Cdk2ap1 (Cyclin-dependent kinase 2-associated protein 1) in Mus musculus

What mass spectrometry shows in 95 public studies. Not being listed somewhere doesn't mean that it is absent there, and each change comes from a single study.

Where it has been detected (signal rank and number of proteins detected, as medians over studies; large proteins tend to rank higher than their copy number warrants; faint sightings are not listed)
- intestine: no. 1900 of 7600 (3 studies, 1300 to 2400)
- T cells: no. 2000 of 7400 (1 study)
- pluripotent stem cells: no. 2000 of 7000 (1 study)
- pancreatic cancer cells: no. 2100 of 7100 (1 study)
- embryo: no. 2000 of 5400 (2 studies, 690 to 3300)
- intestinal epithelial cells: no. 2300 of 7300 (1 study)
- spleen: no. 2700 of 8100 (3 studies, 1900 to 4100)
- glomerulus: no. 2400 of 6300 (1 study)
- bone marrow inflammatory monocytes: no. 2500 of 6700 (1 study)
- stomach: no. 2800 of 8000 (2 studies, 2700 to 3000)
- microglia: no. 2800 of 8000 (2 studies, 2800 to 2900)
- femur: no. 2600 of 6200 (1 study)
- CD4+ T cells: no. 2800 of 7500 (2 studies, 2400 to 3200)
- neural stem cells: no. 2500 of 6000 (2 studies, 640 to 4400)
- embryonic stem cells: no. 2600 of 6200 (10 studies, middle half 2400 to 3300)
- kidney: no. 2900 of 6800 (3 studies, 2200 to 3400)
- kidney medullary cells: no. 2300 of 4200 (1 study)
- blood progenitor cells: no. 3400 of 8300 (1 study)
- CD8+ T cells: no. 3200 of 6900 (6 studies, 2200 to 4500)
- lung: no. 3400 of 7900 (5 studies, 1800 to 5600)
- astrocytes: no. 3100 of 6100 (1 study)
- posterior presomitic mesoderm: no. 3400 of 7400 (1 study)
- pelvis: no. 3100 of 6100 (1 study)
- heart: no. 3200 of 6000 (2 studies, 3000 to 3300)
- mast cells: no. 3400 of 6600 (1 study)
- forearm bone: no. 3400 of 6400 (1 study)
- ovary: no. 3800 of 7900 (1 study)
- spinal cord stem cell cultures: no. 3800 of 7700 (1 study)
- anterior presomitic mesoderm: no. 3800 of 7500 (1 study)
- preCFU-E bone marrow progenitors: no. 3000 of 4400 (1 study)
- Th2 cells: no. 3800 of 7100 (1 study)
- embryonic fibroblasts: no. 3800 of 7300 (6 studies, 1600 to 4300)
- somites: no. 4100 of 7500 (1 study)
- small cell lung cancer cells: no. 3600 of 5700 (1 study)
- cerebral cortex: no. 3800 of 6300 (1 study)
- liver: no. 3900 of 6600 (7 studies, 680 to 5500)
- MEF cells: no. 3500 of 5100 (1 study)
- LLC cells: no. 3600 of 5500 (1 study)
- NIH-3T3 cells: no. 4100 of 6800 (3 studies, 3400 to 4800)
- Neuro-2a cells: no. 3700 of 5500 (2 studies, 2500 to 4900)
- head: no. 3800 of 5800 (1 study)
- B cells: no. 4500 of 7500 (1 study)
- cytotoxic T cells: no. 4400 of 6800 (2 studies, 4400 to 4500)
- colon: no. 5700 of 9400 (2 studies, 5600 to 5800)
- embryo head: no. 5100 of 7400 (1 study)
- thalamus: no. 6100 of 8800 (1 study)
- glomeruli: no. 6500 of 9700 (1 study)

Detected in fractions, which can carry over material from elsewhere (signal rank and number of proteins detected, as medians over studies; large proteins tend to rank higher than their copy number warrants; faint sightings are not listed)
- embryonic fibroblasts, chromatin gradient fraction 2: no. 420 of 1900 (1 study)
- brain, pericentric heterochromatin: no. 640 of 2800 (1 study)
- embryonic stem cells, chromatin: no. 1100 of 7900 (1 study)
- embryonic stem cells, nucleus: no. 1100 of 5400 (2 studies)
- brain, nucleus: no. 900 of 3100 (1 study)
- embryonic stem cells, nuclear extract: no. 1000 of 3800 (1 study)
- pluripotent stem cells, chromatin: no. 1600 of 5600 (1 study)

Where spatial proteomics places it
- nuclear chromatin: E14TG2a cells
- chromatin: E14TG2a cells

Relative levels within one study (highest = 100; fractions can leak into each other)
- fractions of neural stem cells: nucleus 100, whole 23, cytosol 5

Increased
- LPS and IL-4 (24 h) vs naive — CD19+ B cells sorted from lymph nodes of adult C57BL/6 mice — 2.8-fold (n=3)
- anti-CD40 (40 h) vs naive — B cells purified from lymph nodes of adult C57BL/6 mice — 1.7-fold (n=3)
- anti-CD40 + IL-4 (40 h) vs naive — B cells purified from lymph nodes of adult C57BL/6 mice — 4.3-fold (n=3)
- anti-IgM (40 h) vs naive — B cells purified from lymph nodes of adult C57BL/6 mice — 4.7-fold (n=3)
- anti-IgM + anti-CD40 (40 h) vs naive — B cells purified from lymph nodes of adult C57BL/6 mice — 4.7-fold (n=3); this study has 2 more such comparisons
- 72 h of epiblast-like cell induction vs untreated — mouse embryonic stem cells (E14TG2a) differentiated towards epiblast-like cells — 1.7-fold (n=4)
- IgE and IL-4 vs untreated — cultured primary mouse mast cells — 1.7-fold (n=4)
- low arginine vs normal arginine medium, both with DMSO — mouse MBEC4 brain microvascular endothelial cells — 1.8-fold (n=3)
- APP NL-G-F knock-in vs wild type, 12 months old — CD11b-positive microglia isolated from cerebrum of mice — 2-fold (n=3)
- 24 h activation with anti-CD3/CD28 vs resting, young mice — naive CD4+ T cells purified from spleens of mice — quantified only in young activated (n=3)
- Pkp2 conditional knockout vs control — right ventricle of mice — 1.8-fold (n=5)

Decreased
- TLR9 ligand added vs none, in wild-type B cells stimulated with anti-IgM and anti-CD40 — splenic CD23+ B cells from mice, purified and stimulated in vitro — 2.3-fold (n=4)
- TLR9 ligand added vs none, in Rock1 knockout B cells stimulated with anti-IgM and anti-CD40 — splenic CD23+ B cells from mice, purified and stimulated in vitro — 2.5-fold (n=4)
- Compound 27 Elovl1 inhibitor (7 days) vs vehicle — membrane fraction of bone marrow cells from INR leukemic mice co-cultured with bone marrow endothelial cells — 1.5-fold (n=3)
- 4 weeks vs 1 week of age — brain of C57BL/6J mice — 1.6-fold (n=9)
- 50 nM rapamycin (40 h) vs DMSO in Ctu1 knockout cells — mouse EPP2 pancreatic cancer cells with doxycycline-induced Cas9 — 1.5-fold (n=5)
- 4 weeks vs 1 week of age — kidney of C57BL/6J mice — 1.9-fold (n=10)
- 24 h 2D culture of primary hepatocytes vs whole liver — primary hepatocytes isolated from liver of adult male C57BL/6NTac mice and 2D-cultured vs liver of adult male C57BL/6NTac mice — quantified only in Liver (n=8)
- imiquimod with vehicle gel vs vehicle gel only — back skin of adult mice — 2-fold (n=6)

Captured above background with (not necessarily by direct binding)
- HDAC1-FLAG pull-down vs control pull-down — anti-FLAG pull-downs from mouse embryonic fibroblasts — quantified only in HDAC1-FLAG (n=4)
- Mta2-GFP pull-down vs untagged control pull-down — anti-GFP pull-downs from nuclear extracts of mouse E14 embryonic stem cells — 450-fold (n=3, technical repeats)
- Mta2-GFP pull-down vs untagged control pull-down, both after Mbd3 deletion — anti-GFP pull-downs from nuclear extracts of mouse E14 embryonic stem cells — 24-fold (n=3, technical repeats)
- Mta3-FLAG pull-down vs untagged control pull-down — anti-FLAG pull-downs from nuclear extracts of mouse E14 embryonic stem cells — 430-fold (n=3, technical repeats)
- Mta3-FLAG pull-down vs untagged control pull-down, both after Mbd3 deletion — anti-FLAG pull-downs from nuclear extracts of mouse E14 embryonic stem cells — quantified only in Mta3 bait Mbd3 deleted (n=3, technical repeats)
- Zbtb2-FLAG pull-down vs untagged wild-type control pull-down — anti-FLAG pull-downs from nuclear lysates of mouse E14 embryonic stem cells grown in serum-LIF for 48 h — quantified only in Zbtb2-FLAG (n=3)
- biotin-MBD2a pull-down vs control pull-down — streptavidin pull-downs from nuclear extracts of mouse embryonic stem cells — 270-fold (n=3)
- biotin-MBD3a pull-down vs control pull-down — streptavidin pull-downs from nuclear extracts of mouse embryonic stem cells — 350-fold (n=3)
- wild-type HDAC1-Flag pull-down vs no-rescue control pull-down — anti-FLAG pull-downs from Hdac1/2 double-knockout mouse embryonic stem cells — quantified only in HDAC1 WT (n=4)
- MBD3-3xFLAG pull-down vs untagged control pull-down — anti-FLAG pull-downs from nuclear extract of mouse epiblast stem cells — quantified only in MBD3-FLAG (n=3)
- PROX1 pull-down vs control IgG — anti-PROX1 and control IgG chromatin pull-downs from crosslinked nuclear extracts of liver of adult C57BL/6N mice — quantified only in PROX1 (n=4)
- Zbtb2-AVI pull-down vs no-bait control pull-down — streptavidin pull-downs from nuclear lysates of mouse TNG-A embryonic stem cells lacking Zbtb2 and Zbtb25, with BirA — quantified only in Zbtb2-AVI (n=3)

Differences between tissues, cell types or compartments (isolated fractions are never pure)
- GFP-positive interneurons vs GFP-negative cells, both sham — Mus musculus — 2.9-fold higher (n=6)
- nucleus vs whole cell input — mouse neural stem cells — 4.3-fold higher (n=4)
- nucleus vs cytosol — mouse neural stem cells — 18-fold higher (n=4)